Translin-associated protein X (TSNAX) in Macaca fascicularis [Q4R599]

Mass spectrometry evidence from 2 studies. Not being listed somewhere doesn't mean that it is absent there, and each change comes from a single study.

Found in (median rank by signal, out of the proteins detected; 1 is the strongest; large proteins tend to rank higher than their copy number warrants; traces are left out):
sperm  no. 790 of 1500 (1 study)
cerebral cortex  no. 2700 of 5300 (1 study)
spinal cord  no. 3200 of 5200 (1 study)